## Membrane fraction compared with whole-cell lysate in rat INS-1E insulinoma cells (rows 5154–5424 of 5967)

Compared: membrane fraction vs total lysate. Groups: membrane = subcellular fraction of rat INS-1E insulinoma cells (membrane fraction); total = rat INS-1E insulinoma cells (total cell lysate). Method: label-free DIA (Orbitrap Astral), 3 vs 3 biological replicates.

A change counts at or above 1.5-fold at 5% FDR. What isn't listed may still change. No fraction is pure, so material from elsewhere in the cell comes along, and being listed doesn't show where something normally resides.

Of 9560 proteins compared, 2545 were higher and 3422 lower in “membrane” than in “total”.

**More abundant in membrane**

| Gene name | Protein name | Fold | Replicates agreeing |
| --- | --- | --- | --- |
| Ucp2 | Dicarboxylate carrier UCP2 | 1.5× | 3/3 |
| Taf11 | Transcription initiation factor TFIID subunit 11 | 1.5× | 3/3 |
| Taf1 | Transcription initiation factor TFIID subunit | 1.5× | 3/3 |
| Insm1 | INSM transcriptional repressor 1 | 1.5× | 3/3 |
| Crlf2 | Cytokine receptor-like factor 2 | 1.5× | 3/3 |
| Ldaf1 | Lipid droplet assembly factor 1 | 1.5× | 3/3 |
| Sgo2 | Shugoshin 2 | 1.5× | 3/3 |
| Msh3 | DNA mismatch repair protein | 1.5× | 3/3 |
| Sdf2l1 | Stromal cell-derived factor 2-like 1 | 1.5× | 3/3 |
| Fam193b | Family with sequence similarity 193, member B | 1.5× | 3/3 |
| Zfp346 | Zinc finger protein 346 | 1.5× | 3/3 |
| Fuca1 | Tissue alpha-L-fucosidase | 1.5× | 3/3 |
| Ccdc51 | Coiled-coil domain containing 51 | 1.5× | 3/3 |
| Slc36a4 | Solute carrier family 36 member 4 | 1.5× | 3/3 |
| Slc12a7 | Solute carrier family 12 member 7 | 1.5× | 3/3 |
| Zranb3 | Zinc finger RANBP2-type containing 3 | 1.5× | 3/3 |
| Gnl3l | G protein nucleolar 3 like | 1.5× | 3/3 |
| Sf3b6 | Splicing factor 3B subunit 6 | 1.5× | 3/3 |
| Slc25a20 | Mitochondrial carnitine/acylcarnitine carrier protein | 1.5× | 3/3 |
| Rad18 | E3 ubiquitin-protein ligase RAD18 | 1.5× | 3/3 |
| Klf12 | KLF transcription factor 12 | 1.5× | 3/3 |
| Slc25a4 | ADP/ATP translocase | 1.5× | 3/3 |
| Upf2 | Regulator of nonsense transcripts 2 | 1.5× | 3/3 |
| Mrpl15 | Large ribosomal subunit protein uL15m | 1.5× | 3/3 |
| Ticrr | TOPBP1-interacting checkpoint and replication regulator | 1.5× | 3/3 |
| Atpsckmt | ATP synthase subunit C lysine N-methyltransferase | 1.5× | 3/3 |
| Rab8a | Ras-related protein Rab-8A | 1.5× | 3/3 |
| Sdha | Succinate dehydrogenase [ubiquinone] flavoprotein subunit, mitochondrial | 1.5× | 3/3 |
| Slc17a7 | Vesicular glutamate transporter 1 | 1.5× | 3/3 |
| St3gal4 | CMP-N-acetylneuraminate-beta-galactosamide-alpha-2,3-sialyltransferase 4 | 1.5× | 3/3 |
| Slain2 | SLAIN motif family, member 2 | 1.5× | 3/3 |
| Tmem160 | Transmembrane protein 160 | 1.5× | 3/3 |
| Npnt | Nephronectin | 1.5× | 3/3 |
| Med26 | Mediator of RNA polymerase II transcription subunit 26 | 1.5× | 3/3 |
| Cacnb2 | Voltage-dependent L-type calcium channel subunit beta-2 | 1.5× | 3/3 |
| Pdgfrl | Platelet-derived growth factor receptor-like protein | 1.5× | 3/3 |
| Hmmr | Hyaluronan-mediated motility receptor | 1.5× | 3/3 |
| Grsf1 | G-rich sequence factor 1 | 1.5× | 3/3 |
| Clcn6 | Chloride channel protein | 1.5× | 3/3 |
| Rspry1 | Ring finger and SPRY domain containing 1 | 1.5× | 3/3 |
| Crebbp | histone acetyltransferase | 1.5× | 3/3 |
| Ddx52 | Probable ATP-dependent RNA helicase DDX52 | 1.5× | 3/3 |
| Zfp146 | Zinc finger protein OZF | 1.5× | 3/3 |
| Slc38a1 | Sodium-coupled neutral amino acid symporter 1 | 1.5× | 3/3 |
| Adcy6 | Adenylate cyclase type 6 | 1.5× | 3/3 |
| Phc1 | Polyhomeotic homolog 1 | 1.5× | 3/3 |
| Tmem98 | Transmembrane protein 98 | 1.5× | 3/3 |
| Kcnj6 | G protein-activated inward rectifier potassium channel 2 | 1.5× | 3/3 |
| Clcc1 | Chloride channel CLIC-like protein 1 | 1.5× | 3/3 |
| Rab2a | small monomeric GTPase | 1.5× | 3/3 |
| Rnf168 | E3 ubiquitin-protein ligase RNF168 | 1.5× | 3/3 |
| Hdac11 | Histone deacetylase 11 | 1.5× | 3/3 |
| Mtbp | MDM2 binding protein | 1.5× | 3/3 |
| Cdk9 | Cyclin-dependent kinase 9 | 1.5× | 3/3 |
| Mfsd6 | Major facilitator superfamily domain-containing protein 6 | 1.5× | 3/3 |
| Prrc2c | Proline-rich coiled-coil 2C | 1.5× | 3/3 |
| Zfp623 | Zinc finger protein 623 | 1.5× | 3/3 |
| Tmem141 | Transmembrane protein 141 | 1.5× | 3/3 |
| Nhsl1 | NHS-like 1 | 1.5× | 3/3 |
| Leo1 | RNA polymerase-associated protein LEO1 | 1.5× | 3/3 |
| Ing4 | Inhibitor of growth protein | 1.5× | 3/3 |
| Ptbp3 | Polypyrimidine tract-binding protein 3 | 1.5× | 3/3 |
| B4galnt4 | Beta-1,4-N-acetylgalactosaminyltransferase | 1.5× | 3/3 |
| Lrp6 | Low-density lipoprotein receptor-related protein | 1.5× | 3/3 |
| Pdia3 | Protein disulfide-isomerase A3 | 1.5× | 3/3 |
| Zfp696 | RIKEN cDNA 9130023H24 gene like | 1.5× | 3/3 |
| Zfp654 | Zinc finger protein 654 | 1.5× | 3/3 |
| Cbarp | CACN subunit beta associated regulatory protein | 1.5× | 3/3 |
| Tsfm | Elongation factor Ts, mitochondrial | 1.5× | 3/3 |
| Gpatch1 | G patch domain containing 1 | 1.5× | 3/3 |
| Gabrq | Gamma-aminobutyric acid receptor subunit theta | 1.5× | 3/3 |
| Svop | Synaptic vesicle 2-related protein | 1.5× | 3/3 |
| Bmal1 | Basic helix-loop-helix ARNT-like protein 1 | 1.5× | 3/3 |
| Zc3h8 | Zinc finger CCCH type containing 8 | 1.5× | 3/3 |
| Eri1 | 3'-5' exoribonuclease 1 | 1.5× | 3/3 |
| Morc3 | MORC family CW-type zinc finger 3 | 1.5× | 3/3 |
| C10h17orf75 | Similar to human chromosome 17 open reading frame 75 | 1.5× | 3/3 |
| Upf3b | UPF3B, regulator of nonsense mediated mRNA decay | 1.5× | 3/3 |
| Sdc1 | Syndecan-1 | 1.5× | 3/3 |
| Hectd4 | HECT domain E3 ubiquitin protein ligase 4 | 1.5× | 3/3 |
| Vps54 | Vacuolar protein sorting-associated protein 54 | 1.5× | 3/3 |
| Pomk | Protein O-mannose kinase | 1.5× | 3/3 |
| Mospd1 | Motile sperm domain-containing protein 1 | 1.5× | 3/3 |
| B4galt2 | Beta-1,4-galactosyltransferase | 1.5× | 3/3 |
| Slc8a1 | Sodium/calcium exchanger 1 | 1.5× | 3/3 |
| Col6a2 | Collagen alpha-2(VI) chain | 1.5× | 3/3 |

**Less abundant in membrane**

| Gene | Description | Fold | Replicates agreeing |
| --- | --- | --- | --- |
| Maged1 | Melanoma-associated antigen D1 | 2.2× | 3/3 |
| H2ac18 | Histone H2A type 2-A | 2.2× | 3/3 |
| Garre1 | Granule associated Rac and RHOG effector 1 | 2.2× | 3/3 |
| Atp6v1e1 | ATPase H+ transporting V1 subunit E1 | 2.2× | 3/3 |
| Pkp2 | Plakophilin-2 | 2.2× | 3/3 |
| Cbx3 | Chromobox 3 | 2.2× | 3/3 |
| Vgll4 | Vestigial like 4 (Drosophila) | 2.2× | 2/2 |
| Arhgef5 | Rho guanine nucleotide exchange factor 5 | 2.2× | 3/3 |
| LOC134478825 | Zinc finger protein 780B | 2.2× | 3/3 |
| Syn1 | Synapsin-1 | 2.2× | 3/3 |
| Ubl7 | Ubiquitin-like 7 | 2.2× | 3/3 |
| LOC103690393 | Zinc finger protein 431-like | 2.2× | 3/3 |
| Smpd3 | Sphingomyelin phosphodiesterase 3 | 2.2× | 3/3 |
| Grk3 | G protein-coupled receptor kinase | 2.2× | 3/3 |
| Arhgap11a | Rho GTPase-activating protein 11A | 2.2× | 3/3 |
| Prdm2 | PR domain zinc finger protein 2 | 2.2× | 3/3 |
| Psmc2 | 26S proteasome regulatory subunit 7 | 2.2× | 3/3 |
| Parp12 | Protein mono-ADP-ribosyltransferase PARP12 | 2.2× | 3/3 |
| Sphk2 | sphingosine kinase | 2.2× | 3/3 |
| Pom121 | Nuclear envelope pore membrane protein POM 121 | 2.2× | 3/3 |
| Ddhd1 | DDHD domain containing 1 | 2.2× | 3/3 |
| Rasa4 | RAS p21 protein activator 4 | 2.2× | 3/3 |
| Irf9 | Interferon regulatory factor 9 | 2.2× | 3/3 |
| Map7d1 | MAP7 domain-containing protein 1 | 2.2× | 3/3 |
| Cntrob | Centrobin, centriole duplication and spindle assembly protein | 2.2× | 3/3 |
| Pabpc1l | Poly(A) binding protein, cytoplasmic 1-like | 2.2× | 2/2 |
| Trio | Triple functional domain protein | 2.2× | 3/3 |
| Chd2 | Chromodomain helicase DNA binding protein 2 | 2.2× | 3/3 |
| Ddhd2 | DDHD domain containing 2 | 2.2× | 3/3 |
| Fem1b | Protein fem-1 homolog B | 2.2× | 3/3 |
| Gabpa | GA-binding protein alpha chain | 2.2× | 3/3 |
| Ccdc92 | Coiled-coil domain containing 92 | 2.2× | 3/3 |
| Llph | Protein LLP homolog | 2.2× | 3/3 |
| Klhl22 | Kelch-like protein 22 | 2.2× | 3/3 |
| C19h1orf198 | Similar to human chromosome 1 open reading frame 198 | 2.2× | 3/3 |
| R3hdm2 | R3H domain containing 2 | 2.1× | 3/3 |
| Diras1 | DIRAS family GTPase 1 | 2.1× | 3/3 |
| Trim62 | Tripartite motif-containing 62 | 2.1× | 3/3 |
| Trpc2 | Short transient receptor potential channel 2 | 2.1× | 3/3 |
| Hspa12a | Heat shock 70 kDa protein 12A | 2.1× | 3/3 |
| Selenoo | Selenoprotein O | 2.1× | 3/3 |
| Ddx3x | RNA helicase | 2.1× | 3/3 |
| Ccdc88c | Coiled-coil domain containing 88C | 2.1× | 2/2 |
| Klhl3 | Kelch-like protein 3 | 2.1× | 3/3 |
| Scaf1 | Splicing factor, arginine/serine-rich 19 | 2.1× | 3/3 |
| Cbx1 | Chromobox 1 | 2.1× | 3/3 |
| Zbtb43 | Zinc finger and BTB domain containing 43 | 2.1× | 2/2 |
| Rmp24 | UPF0711 protein C18orf21 homolog | 2.1× | 3/3 |
| Tsen2 | tRNA-splicing endonuclease subunit Sen2 | 2.1× | 3/3 |
| Mfhas1 | Multifunctional ROCO family signaling regulator 1 | 2.1× | 2/2 |
| Tti2 | TELO2-interacting protein 2 | 2.1× | 3/3 |
| Mindy1 | Ubiquitin carboxyl-terminal hydrolase MINDY-1 | 2.1× | 3/3 |
| Dip2c | Disco-interacting protein 2 homolog C | 2.1× | 3/3 |
| Paip2 | Polyadenylate-binding protein-interacting protein 2 | 2.1× | 2/2 |
| Cdkl5 | Cyclin-dependent kinase-like 5 | 2.1× | 3/3 |
| Ranbp10 | RAN binding protein 10 | 2.1× | 3/3 |
| Zfp619l1 | Zinc finger protein 619 like 1 | 2.1× | 3/3 |
| Kpna5 | Importin subunit alpha-6 | 2.1× | 3/3 |
| Sipa1 | Signal-induced proliferation-associated protein 1 | 2.1× | 3/3 |
| Snrnp70 | U1 small nuclear ribonucleoprotein 70 kDa | 2.1× | 3/3 |
| Heatr3 | HEAT repeat-containing protein 3 | 2.1× | 3/3 |
| Zc3h18 | Zinc finger CCCH domain-containing protein 18 | 2.1× | 3/3 |
| Plekhg5 | Pleckstrin homology domain-containing family G member 5 | 2.1× | 3/3 |
| Bcl9 | B-cell CLL/lymphoma 9 protein | 2.1× | 3/3 |
| Ythdc1 | YTH domain-containing protein 1 | 2.1× | 3/3 |
| Camsap1 | Calmodulin-regulated spectrin-associated protein 1 | 2.1× | 3/3 |
| Wdr62 | WD repeat domain 62 | 2.1× | 3/3 |
| Cbfa2t2 | CBFA2/RUNX1 partner transcriptional co-repressor 2 | 2.1× | 3/3 |
| Traf7 | TNF receptor associated factor 7 | 2.1× | 3/3 |
| Mgst3 | Microsomal glutathione S-transferase 3 | 2.1× | 3/3 |
| Sesn3 | Sestrin 3 | 2.1× | 3/3 |
| Rrp15 | RRP15-like protein | 2.1× | 3/3 |
| Dnmbp | Dynamin-binding protein | 2.1× | 3/3 |
| Tjp2 | Tight junction protein 2 | 2.1× | 3/3 |
| Dennd1a | DENN domain containing 1A | 2.1× | 3/3 |
| Rab11b | Ras-related protein Rab-11B | 2.1× | 3/3 |
| Sbno2 | Protein strawberry notch homolog 2 | 2.1× | 2/2 |
| Mplkip | M-phase specific PLK1 interacting protein | 2.1× | 3/3 |
| Klhl32 | Kelch-like family member 32 | 2.1× | 3/3 |
| Dnaja2 | DnaJ homolog subfamily A member 2 | 2.1× | 3/3 |
| Spire1 | Spire-type actin nucleation factor 1 | 2.1× | 3/3 |
| Ralgps1 | Ras-specific guanine nucleotide-releasing factor RalGPS1 | 2.1× | 3/3 |
| Rictor | RPTOR independent companion of MTOR, complex 2 | 2.1× | 3/3 |
| Psmc5 | 26S proteasome regulatory subunit 8 | 2.1× | 3/3 |
| Amot | Angiomotin | 2.1× | 3/3 |
| Trappc2b | Trafficking protein particle complex subunit 2B | 2.1× | 3/3 |
| Aar2 | Protein AAR2 homolog | 2.1× | 3/3 |
| Alpl | Alkaline phosphatase, tissue-nonspecific isozyme | 2.1× | 3/3 |
| Zc3h10 | Zinc finger CCCH type containing 10 | 2.1× | 3/3 |
| Trim35 | Tripartite motif-containing 35 | 2.1× | 3/3 |
| Fam234a | Protein FAM234A | 2.1× | 3/3 |
| H2bc18 | Histone H3 | 2.1× | 3/3 |
| Tp53bp2 | Tumor protein p53 binding protein, 2 | 2.1× | 3/3 |
| Txnip | Thioredoxin-interacting protein | 2.1× | 3/3 |
| Hnrnpul2 | Heterogeneous nuclear ribonucleoprotein U-like 2 | 2.1× | 3/3 |
| Polr3f | DNA-directed RNA polymerase III subunit RPC6 | 2.1× | 3/3 |
| Cactin | Splicing factor Cactin | 2.1× | 3/3 |
| Rlf | RLF zinc finger | 2.1× | 3/3 |
| Bex1 | Protein BEX1-like | 2.1× | 3/3 |
| Nfya | Nuclear transcription factor Y subunit alpha | 2.1× | 3/3 |
| Stambpl1 | STAM binding protein-like 1 | 2.1× | 3/3 |
| Hnrnpa3 | Heterogeneous nuclear ribonucleoprotein A3 | 2.1× | 3/3 |
| Eps15l1 | Epidermal growth factor receptor substrate 15-like 1 | 2.1× | 3/3 |
| Mprip | Myosin phosphatase Rho-interacting protein | 2.1× | 3/3 |
| Snx17 | Sorting nexin-17 | 2.1× | 3/3 |
| Rad51 | DNA repair protein RAD51 homolog | 2.1× | 3/3 |
| Tpm1 | Tropomyosin alpha-1 chain | 2.1× | 3/3 |
| Ankrd50 | Ankyrin repeat domain containing 50 | 2.1× | 3/3 |
| Trim11 | E3 ubiquitin-protein ligase TRIM11 | 2.1× | 3/3 |
| Dcp1a | 5'-(N(7)-methylguanosine 5'-triphospho)-[mRNA] hydrolase | 2.1× | 3/3 |
| Sap30bp | SAP30 binding protein | 2.1× | 3/3 |
| Eif4e3 | Eukaryotic translation initiation factor 4E family member 3 | 2.1× | 3/3 |
| Rraga | Ras-related GTP-binding protein A | 2.1× | 3/3 |
| Nt5c3a | 5'-nucleotidase | 2.1× | 3/3 |
| Sqstm1 | Sequestosome-1 | 2.1× | 3/3 |
| Btf3l4 | Transcription factor BTF3 | 2.1× | 3/3 |
| Atp6v1a | V-type proton ATPase catalytic subunit A | 2× | 3/3 |
| LOC134485936 | Zinc finger CCCH domain-containing protein 11A | 2× | 3/3 |
| Rad9a | Cell cycle checkpoint control protein | 2× | 3/3 |
| Nusap1 | Nucleolar and spindle associated protein 1 | 2× | 3/3 |
| Ranbp17 | RAN binding protein 17 | 2× | 3/3 |
| Strn3 | Striatin-3 | 2× | 3/3 |
| Rrs1 | Ribosome biogenesis regulatory protein homolog | 2× | 3/3 |
| Eeig2 | EEIG family member 2 | 2× | 3/3 |
| Elmo3 | Engulfment and cell motility protein 3 | 2× | 3/3 |
| Etv6 | ETS variant transcription factor 6 | 2× | 3/3 |
| Ndrg1 | Protein NDRG1 | 2× | 3/3 |
| Ndrg2 | Protein NDRG2 | 2× | 3/3 |
| Ccdc186 | Ccdc186 | 2× | 3/3 |
| Scyl1 | N-terminal kinase-like protein | 2× | 3/3 |
| Tnk2 | Activated CDC42 kinase 1 | 2× | 3/3 |
| Eftud2 | 116 kDa U5 small nuclear ribonucleoprotein component | 2× | 3/3 |
| Ppm1d | Protein phosphatase, Mg2+/Mn2+ dependent, 1D | 2× | 2/2 |
| Mast4 | non-specific serine/threonine protein kinase | 2× | 3/3 |
| Psmc6 | 26S proteasome regulatory subunit 10B | 2× | 3/3 |
| Trnau1ap | tRNA selenocysteine 1-associated protein 1 | 2× | 3/3 |
| Spata2 | Spermatogenesis-associated protein 2 | 2× | 2/2 |
| Mdm4 | Protein Mdm4 | 2× | 2/2 |
| Ttc5 | Tetratricopeptide repeat protein 5 | 2× | 3/3 |
| Fmnl3 | Formin-like 3 | 2× | 3/3 |
| Map1lc3b | Microtubule-associated protein 1 light chain 3 beta | 2× | 3/3 |
| Ccnh | Cyclin-H | 2× | 3/3 |
| Ipo5 | Importin 5 | 2× | 3/3 |
| Ndufs6 | NADH dehydrogenase [ubiquinone] iron-sulfur protein 6, mitochondrial | 2× | 3/3 |
| Lsm4 | U6 snRNA-associated Sm-like protein LSm4 | 2× | 3/3 |
| Fcho2 | F-BAR domain only protein 2 | 2× | 3/3 |
| Gabpb2 | GA binding protein transcription factor subunit beta 2 | 2× | 3/3 |
| Mak | Serine/threonine-protein kinase MAK | 2× | 3/3 |
| Clic5 | Chloride intracellular channel protein | 2× | 3/3 |
| Coro1a | Coronin-1A | 2× | 3/3 |
| Trim34 | Tripartite motif-containing 34 | 2× | 2/2 |
| Gabarapl1 | GABA type A receptor associated protein like 1 | 2× | 3/3 |
| Urb2 | URB2 ribosome biogenesis homolog | 2× | 3/3 |
| Fbxo33 | F-box protein 33 | 2× | 3/3 |
| Fnip2 | Folliculin interacting protein 2 | 2× | 3/3 |
| Dstyk | Dual serine/threonine and tyrosine protein kinase | 2× | 3/3 |
| Gem | GTP-binding protein | 2× | 3/3 |
| Mtm1 | Myotubularin | 2× | 3/3 |
| Dda1 | DET1- and DDB1-associated protein 1 | 2× | 3/3 |
| Prag1 | Inactive tyrosine-protein kinase PRAG1 | 2× | 3/3 |
| Alms1 | ALMS1, centrosome and basal body associated protein | 2× | 3/3 |
| Nlrp1b | NLR family, pyrin domain containing 1B | 2× | 3/3 |
| Fam110a | Family with sequence similarity 110, member A | 2× | 3/3 |
| Mms22l | Protein MMS22-like | 2× | 3/3 |
| Cox6c2 | Cytochrome c oxidase subunit 6C-2 | 2× | 3/3 |
| Snx11 | Sorting nexin 11 | 2× | 3/3 |
| Cul7 | Cullin 7 | 2× | 3/3 |
| Rassf8 | Ras association domain family member 8 | 2× | 3/3 |
| Fancd2 | Fanconi anemia group D2 protein homolog | 2× | 3/3 |
| Ark2n | Arkadia (RNF111) N-terminal like PKA signaling regulator 2N | 2× | 3/3 |
| Dcaf10 | DDB1- and CUL4-associated factor 10 | 2× | 3/3 |
| Tceal1 | Transcription elongation factor A protein-like 1 | 2× | 3/3 |
| H1f2 | H1.2 linker histone, cluster member | 2× | 3/3 |
| Prdx5 | Peroxiredoxin-5, mitochondrial | 2× | 3/3 |
| Dtnbp1 | Dysbindin | 2× | 3/3 |
| Pms1 | PMS1 homolog 1, mismatch repair system component | 2× | 3/3 |
| Hnrnph2 | Heterogeneous nuclear ribonucleoprotein H2 | 2× | 3/3 |
| Coro2a | Coronin | 2× | 3/3 |
| Eif4a3 | Eukaryotic initiation factor 4A-III | 2× | 3/3 |
| Trpc4ap | Transient receptor potential cation channel, subfamily C, member 4 associated protein | 2× | 3/3 |
| Custos | Protein CUSTOS | 2× | 3/3 |
| Cep55 | Centrosomal protein of 55 kDa | 2× | 3/3 |
| Rab5c | small monomeric GTPase | 2× | 3/3 |
| Cltc | Clathrin heavy chain | 2× | 3/3 |
| Psmc3 | 26S proteasome regulatory subunit 6A | 2× | 3/3 |